Homo sapiens Golgin subfamily A member 4 (GOLGA4) (entries 1 to 240 of 722)

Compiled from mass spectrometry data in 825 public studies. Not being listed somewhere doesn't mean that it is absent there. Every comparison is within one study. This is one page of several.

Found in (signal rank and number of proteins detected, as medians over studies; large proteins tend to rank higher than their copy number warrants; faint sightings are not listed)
  LM2 cells [no. 40 of 7400 (1 study)]
  MCF7 and T47D cells [no. 63 of 7400 (1 study)]
  MRC-5 cells (Homo sapiens with Simian adenovirus Y25 with Severe acute respiratory syndrome coronavirus 2) [no. 84 of 5900 (1 study)]
  foreskin fibroblasts [no. 100 of 7200 (1 study)]
  fibroblasts (Homo sapiens with Murine respirovirus) [no. 100 of 7300 (1 study)]
  mesangial cells [no. 99 of 6800 (1 study)]
  HFFF-TERT fibroblasts (Homo sapiens with Human betaherpesvirus 5) [no. 100 of 7000 (2 studies)]
  fibroblasts (Homo sapiens with Human betaherpesvirus 5) [no. 110 of 6900 (1 study)]
  K029A cells [no. 110 of 6600 (1 study)]
  MEL202 R625G-DEG cells [no. 140 of 7900 (1 study)]
  1BR3-hTERT cells [no. 130 of 7400 (1 study)]
  HFFF2 cells (Homo sapiens with Human betaherpesvirus 5) [no. 130 of 6800 (1 study)]
  urothelial cells [no. 140 of 7500 (1 study)]
  urothelial cells (Homo sapiens with BK polyomavirus) [no. 150 of 7500 (1 study)]
  HFFF2 cells [no. 150 of 6700 (1 study)]
  iPSC-derived retinal pigment epithelium [no. 180 of 7600 (1 study)]
  testis [no. 170 of 5700 (1 study)]
  N/TERT-1 keratinocytes [no. 190 of 6900 (1 study)]
  Huh7 cells (Homo sapiens with MERS coronavirus) [no. 200 of 6900 (1 study)]
  TIG-3 cells [no. 210 of 6700 (1 study)]
  A549 cells (Homo sapiens with Simian adenovirus Y25 with Severe acute respiratory syndrome coronavirus 2) [no. 210 of 6400 (1 study)]
  renal proximal tubular epithelial cells [no. 220 of 7500 (1 study)]
  renal proximal tubular epithelial cells (Homo sapiens with BK polyomavirus) [no. 230 of 7500 (1 study)]
  osteoblasts [no. 230 of 7100 (1 study)]
  bone marrow mesenchymal stem cells [no. 230 of 7100 (1 study)]
  luminal progenitor cells [no. 210 of 5800 (1 study)]
  Huh7 cells (Homo sapiens with SARS coronavirus) [no. 230 of 6500 (1 study)]
  ABC-1 cells [no. 170 of 3300 (1 study)]
  fibroblastic foci [no. 160 of 2700 (1 study)]
  fibroblasts (Homo sapiens with human cytomegalovirus) [no. 260 of 6600 (1 study)]
  cervical squamous cell carcinoma cells [no. 250 of 6300 (1 study)]
  kidney tubular epithelial cells [no. 320 of 9200 (1 study)]
  soleus muscle [no. 260 of 5800 (1 study)]
  A549-hACE2 cells (Homo sapiens with Severe acute respiratory syndrome coronavirus 2) [no. 280 of 6700 (1 study)]
  A549-hACE2 cells [no. 280 of 6700 (1 study)]
  Hs 578T cells [no. 270 of 5600 (2 studies, 99 to 430)]
  BT-20 cells [no. 330 of 8100 (1 study)]
  NCI-H1568 cells [no. 350 of 7200 (1 study)]
  HFFF-TERT fibroblasts [no. 360 of 6900 (2 studies, 170 to 540)]
  HaCaT cells (Homo sapiens with Human alphaherpesvirus 1) [no. 340 of 5800 (1 study)]
  embryoid bodies [no. 380 of 7200 (1 study)]
  HFFF-TERT fibroblasts (Homo sapiens with Vaccinia virus) [no. 380 of 6900 (2 studies, 190 to 570)]
  GSC456 glioblastoma stem cells [no. 390 of 7000 (1 study)]
  synovial membrane [no. 390 of 7000 (1 study)]
  pleura [no. 350 of 5500 (1 study)]
  SNU-C5 cells (Homo sapiens with Escherichia coli) [no. 450 of 9100 (1 study)]
  OCI-Ly1 cells [no. 430 of 7900 (1 study)]
  SNU-C5 cells [no. 450 of 8000 (1 study)]
  ovarian clear cell carcinoma cells [no. 390 of 6100 (1 study)]
  NCI-H929 cells [no. 460 of 8500 (1 study)]
  HFFF-TERT fibroblasts (Homo sapiens with human cytomegalovirus) [no. 390 of 5800 (1 study)]
  cultured breast cell line [no. 430 of 6900 (1 study)]
  HCCLM3 cells [no. 400 of 5800 (1 study)]
  JJN-3 cells [no. 500 of 8400 (1 study)]
  KBM-7 cells [no. 490 of 7500 (1 study)]
  valve interstitial cells [no. 500 of 7600 (1 study)]
  retinal pigment epithelium [no. 490 of 7100 (1 study)]
  iPSC-derived neural cells [no. 540 of 8300 (1 study)]
  giant cell tumor of bone cells [no. 510 of 7000 (1 study)]
  HPAC cells [no. 480 of 6100 (1 study)]
  heart left ventricle [no. 460 of 5500 (3 studies, 160 to 2200)]
  naive pluripotent stem cells [no. 410 of 4300 (1 study)]
  THP-1 macrophages (Homo sapiens with Vaccinia virus) [no. 550 of 7200 (1 study)]
  MRC-5 cells [no. 450 of 4700 (2 studies, 91 to 820)]
  osteosarcoma cells [no. 560 of 7100 (1 study)]
  SK-MEL-28 cells [no. 730 of 11000 (1 study)]
  kidney endothelial cells [no. 650 of 8500 (1 study)]
  sputum [no. 360 of 2600 (1 study)]
  cancer cell lines [no. 600 of 6900 (2 studies, 590 to 610)]
  RC-K8 cells [no. 650 of 7800 (1 study)]
  liver endothelial cells [no. 680 of 8400 (1 study)]
  lung endothelial cells [no. 680 of 8500 (1 study)]
  mammary epithelial and breast cancer cell lines [no. 490 of 4300 (1 study)]
  Caco-2 cells (Homo sapiens with Severe acute respiratory syndrome coronavirus 2) [no. 540 of 5200 (3 studies, 380 to 1500)]
  brain endothelial cells [no. 690 of 8500 (1 study)]
  pericytes (Homo sapiens with Severe acute respiratory syndrome coronavirus 2) [no. 630 of 6500 (1 study)]
  cardiac endothelial cells [no. 740 of 8400 (1 study)]
  skeletal muscle fibers [no. 350 of 1900 (4 studies, 84 to 720)]
  lentoid bodies [no. 770 of 8700 (1 study)]
  blood outgrowth endothelial cells [no. 760 of 8300 (1 study)]
  pericytes (Homo sapiens with Human immunodeficiency virus 1 with Severe acute respiratory syndrome coronavirus 2) [no. 690 of 6500 (1 study)]
  LS180 cells [no. 910 of 11000 (1 study)]
  cholangiocytes [no. 760 of 7500 (1 study)]
  1321N1 cells [no. 920 of 11000 (1 study)]
  urothelial tumoroids [no. 550 of 3800 (1 study)]
  mammary xenograft tumor (Homo sapiens with Mus musculus) [no. 810 of 8100 (1 study)]
  skeletal muscle myotubes [no. 540 of 3600 (1 study)]
  BT-549 cells [no. 760 of 7000 (3 studies, 500 to 1200)]
  LS1034 cells [no. 810 of 7900 (1 study)]
  MDA-MB-231-LM2 cells [no. 690 of 5600 (1 study)]
  A-498 cells [no. 790 of 7400 (1 study)]
  iPSC-derived neuronal cells [no. 810 of 7600 (1 study)]
  BeWo b30 cells [no. 600 of 4000 (1 study)]
  SNU-423 cells [no. 780 of 6600 (1 study)]
  SU.86.86 cells [no. 860 of 7900 (1 study)]
  pancreatic stellate cells [no. 350 of 1300 (1 study)]
  proximal tubular epithelial cells [no. 780 of 6400 (1 study)]
  COR-L24 cells [no. 920 of 8500 (1 study)]
  glioblastoma cells [no. 930 of 8700 (2 studies, 220 to 1700)]
  HCA2 fibroblasts [no. 450 of 2000 (1 study)]
  OVCAR-8 cells [no. 820 of 6300 (2 studies, 510 to 1100)]
  bone marrow stromal stem cells [no. 630 of 3700 (1 study)]
  SK-BR-3 cells [no. 810 of 5700 (2 studies, 710 to 910)]
  esophagus [no. 830 of 5800 (3 studies, 180 to 3600)]
  hTERT RPE-1 cells [no. 920 of 7100 (3 studies, 120 to 2700)]
  astrocytes (Homo sapiens with Human immunodeficiency virus 1 with Severe acute respiratory syndrome coronavirus 2) [no. 820 of 5600 (1 study)]
  pericytes [no. 900 of 6500 (1 study)]
  astrocytes [no. 850 of 5600 (1 study)]
  placenta barrier model [no. 970 of 7000 (1 study)]
  PANC-1 and stellate cell co-culture [no. 530 of 2000 (1 study)]
  astrocytes (Homo sapiens with Severe acute respiratory syndrome coronavirus 2) [no. 880 of 5600 (1 study)]
  WM239A cells [no. 1000 of 7200 (1 study)]
  mesenchymal stem cells [no. 970 of 6300 (3 studies, 65 to 1400)]
  A549-ACE2 cells (Homo sapiens with Severe acute respiratory syndrome coronavirus 2) [no. 950 of 6000 (2 studies, 94 to 1800)]
  A549 cells (Homo sapiens with Severe acute respiratory syndrome coronavirus 2) [no. 840 of 4500 (3 studies, 430 to 1300)]
  A549-ACE2 cells [no. 980 of 6000 (2 studies, 95 to 1900)]
  UPMM3 cells [no. 730 of 3200 (1 study)]
  KYSE-270 cells [no. 1200 of 8300 (1 study)]
  HLE-B3 cells [no. 880 of 4600 (1 study)]
  pancreatic neuroendocrine neoplasm [no. 1100 of 7000 (1 study)]
  AsPC-1 cells [no. 1100 of 6700 (1 study)]
  neutrophils [no. 680 of 2700 (2 studies, 390 to 980)]
  epithelium overlying fibroblastic foci [no. 670 of 2500 (1 study)]
  aortic endothelial cells [no. 1000 of 6100 (2 studies, 660 to 1400)]
  MO3.13 cells [no. 570 of 1800 (2 studies, 150 to 990)]
  CHME3 cells [no. 840 of 3800 (1 study)]
  HFF-1 cells (Homo sapiens with Human betaherpesvirus 5) [no. 970 of 5100 (1 study)]
  meibomian gland carcinoma cells [no. 840 of 3800 (1 study)]
  DKFZ-BT66 cells [no. 1100 of 5700 (1 study)]
  BJ-5ta cells [no. 1100 of 6400 (1 study)]
  prefrontal cortex [no. 1300 of 8500 (1 study)]
  Tig120 fibroblasts [no. 840 of 3500 (1 study)]
  SiHa cells (Homo sapiens with Human papillomavirus type 16) [no. 910 of 3900 (1 study)]
  SUM159PT cells [no. 1100 of 6000 (4 studies, 340 to 2900)]
  epidermis of skin equivalent [no. 890 of 3700 (1 study)]
  GAMG cells [no. 1300 of 7000 (2 studies, 1100 to 1400)]
  TT cells [no. 1400 of 8100 (1 study)]
  MDA-MB-468 cells [no. 1200 of 6200 (4 studies, 970 to 2600)]
  fibroblasts [no. 1300 of 7000 (4 studies, 110 to 2400)]
  A549 cells (Homo sapiens with Human adenovirus C serotype 5) [no. 1100 of 5600 (1 study)]
  H1975 cells [no. 840 of 3000 (1 study)]
  hepatocyte-like cells [no. 890 of 3300 (1 study)]
  U251 cells [no. 1200 of 5400 (3 studies, 830 to 2100)]
  KM12L4a cells [no. 1200 of 5600 (1 study)]
  NALM-6 cells [no. 1400 of 8100 (1 study)]
  tumor [no. 1300 of 6200 (1 study)]
  kidney tubulointerstitium [no. 1300 of 6800 (1 study)]
  hepatic stellate cells [no. 1300 of 6400 (1 study)]
  lung [no. 1500 of 8800 (3 studies, 1500 to 2700)]
  bronchial epithelial cells (Homo sapiens with Severe acute respiratory syndrome-related coronavirus) [no. 1200 of 5400 (1 study)]
  A549 cells (Homo sapiens with Influenza B virus) [no. 1200 of 5300 (1 study)]
  MD55A3 cells [no. 1400 of 7700 (1 study)]
  GP2d cells [no. 1300 of 6200 (1 study)]
  ARPE-19 cells [no. 1300 of 6600 (2 studies, 170 to 2500)]
  bronchial epithelial cells [no. 1200 of 5500 (1 study)]
  bronchial epithelial cells (Homo sapiens with Severe acute respiratory syndrome coronavirus 2) [no. 1200 of 5400 (1 study)]
  honeycomb cyst airway [no. 990 of 3500 (1 study)]
  451Lu cells [no. 1100 of 4000 (1 study)]
  DKFZ-BT40 cells [no. 1300 of 5600 (1 study)]
  Hep3B2.1-7 cells [no. 1400 of 6600 (1 study)]
  skin-derived mast cells [no. 1100 of 4100 (1 study)]
  dermal microvascular endothelial cells [no. 1400 of 6700 (2 studies, 260 to 2500)]
  liver spheroids [no. 1300 of 5900 (1 study)]
  THP-1 macrophages [no. 1300 of 5500 (4 studies, 460 to 3000)]
  ES-2 cells [no. 1200 of 4800 (1 study)]
  thyroid [no. 750 of 1900 (1 study)]
  cultured cancer cells [no. 1600 of 8300 (1 study)]
  iPSC-derived astrocytes (Homo sapiens with JC polyomavirus) [no. 1500 of 7600 (1 study)]
  intestinal organoid monolayers (Homo sapiens with microbial community) [no. 1400 of 6300 (1 study)]
  hepatic progenitor cells [no. 1000 of 3400 (1 study)]
  Calu-3 cells (Homo sapiens with Severe acute respiratory syndrome coronavirus 2) [no. 1500 of 7400 (3 studies, 220 to 4300)]
  LNCaP AI cells [no. 1400 of 6700 (1 study)]
  RT-112 cells [no. 900 of 2600 (1 study)]
  HBEC3-KT cells [no. 1200 of 4600 (1 study)]
  HUVEC [no. 1400 of 6500 (5 studies, 790 to 3900)]
  LPS141 cells [no. 1500 of 6600 (1 study)]
  midbrain organoids [no. 1400 of 6300 (1 study)]
  placental villi (Homo sapiens with Zika virus) [no. 1000 of 3200 (1 study)]
  right atrium [no. 1300 of 5200 (2 studies, 750 to 1900)]
  A549 cells [no. 1500 of 6400 (25 studies, middle half 830 to 2400)]
  IGROV1 cells [no. 1300 of 5200 (1 study)]
  UPMM2 cells [no. 1000 of 3000 (1 study)]
  placental villi [no. 1100 of 3200 (1 study)]
  SW1990 cells [no. 1600 of 7000 (1 study)]
  293T cells [no. 1700 of 7600 (1 study)]
  urothelial tumor cells [no. 1200 of 3700 (1 study)]
  epidermal keratinocytes [no. 1100 of 3400 (2 studies, 980 to 1300)]
  pancreatic duct-like organoids [no. 1400 of 5000 (2 studies, 1300 to 1400)]
  293T cells (Homo sapiens with Severe acute respiratory syndrome coronavirus 2) [no. 1700 of 7600 (1 study)]
  MDA-MB-231 cells [no. 1400 of 4900 (29 studies, middle half 880 to 1800)]
  iPSC-derived midbrain progenitor cells [no. 1600 of 6700 (1 study)]
  thyroid gland [no. 1300 of 4000 (1 study)]
  Panc 10.05 cells [no. 1500 of 5500 (1 study)]
  MCF-7 cells [no. 1600 of 6100 (22 studies, middle half 430 to 2400)]
  bone marrow plasma cells [no. 1400 of 4900 (2 studies, 960 to 1800)]
  A549 cells (Homo sapiens with Influenza A virus) [no. 1700 of 7100 (4 studies, 300 to 3200)]
  RKO cells [no. 1600 of 6500 (6 studies, 120 to 2400)]
  cancer-associated fibroblasts [no. 1700 of 6700 (2 studies, 240 to 3100)]
  WI-38 cells [no. 1000 of 2500 (1 study)]
  liver sinusoidal endothelial cells [no. 1700 of 6800 (1 study)]
  T24 cells [no. 1600 of 5700 (3 studies, 440 to 4000)]
  gastric cancer cell lines [no. 1800 of 7500 (1 study)]
  induced hepatocytes [no. 1600 of 5900 (1 study)]
  enteroids [no. 1700 of 6300 (1 study)]
  TEX cells [no. 1700 of 6800 (1 study)]
  AC16 cells (Homo sapiens with Severe acute respiratory syndrome coronavirus 2) [no. 1400 of 4400 (1 study)]
  U-87 MG cells [no. 1900 of 7900 (2 studies, 830 to 2900)]
  colorectal cancer organoids [no. 1700 of 6300 (2 studies, 330 to 3100)]
  craniopharyngioma [no. 1500 of 5300 (1 study)]
  trophectoderm-like cells [no. 2000 of 8600 (1 study)]
  Huh7 cells [no. 1800 of 7400 (9 studies, middle half 730 to 2300)]
  melanoma [no. 1900 of 7400 (2 studies, 1700 to 2000)]
  ileum [no. 1300 of 3500 (1 study)]
  Caco-2 cells [no. 1700 of 6000 (4 studies, 1200 to 2100)]
  myoblasts [no. 1300 of 3400 (1 study)]
  choroid plexus organoids [no. 1700 of 6300 (1 study)]
  MIA PaCa-2 cells [no. 1800 of 6500 (6 studies, 580 to 4800)]
  myoblasts (Homo sapiens with Zika virus) [no. 1300 of 3300 (1 study)]
  Ewing sarcoma cells [no. 1900 of 7300 (1 study)]
  glioma stem cells [no. 1900 of 7000 (3 studies, 1200 to 3300)]
  Panc-1 cells [no. 1800 of 6200 (6 studies, 500 to 4600)]
  metastatic pancreatic ductal adenocarcinoma tumor [no. 1900 of 7000 (1 study)]
  iPSC-derived microglia [no. 1800 of 6500 (1 study)]
  pancreatic tumor [no. 2100 of 8200 (2 studies, 1800 to 2400)]
  BJ fibroblasts [no. 1100 of 2500 (1 study)]
  trophectoderm stem cells [no. 1300 of 3000 (1 study)]
  VL-17A cells [no. 1800 of 6100 (1 study)]
  Huh7 cells (Homo sapiens with Severe acute respiratory syndrome coronavirus 2) [no. 1800 of 5900 (2 studies, 920 to 2600)]
  macrophages [no. 1400 of 3900 (1 study)]
  iPSC-derived myoblasts [no. 1800 of 5700 (1 study)]
  left atrium [no. 1700 of 5300 (1 study)]
  K562 cells [no. 1900 of 6900 (15 studies, middle half 1000 to 3900)]
  prostate [no. 1600 of 4700 (2 studies, 1500 to 1700)]
  T47D cells [no. 1500 of 4300 (8 studies, middle half 500 to 1900)]
  NIH:OVCAR-3 cells [no. 1700 of 4900 (1 study)]
  A549-ACE2 cells (Homo sapiens with Severe acute respiratory syndrome-related coronavirus) [no. 1800 of 5700 (1 study)]
  SK-MEL-2 cells [no. 1900 of 6600 (1 study)]
  pancreatic islets [no. 1600 of 4700 (3 studies, 930 to 2500)]
  LM3 cells [no. 1800 of 5300 (1 study)]
  HaCaT cells [no. 2000 of 7100 (4 studies, 340 to 4200)]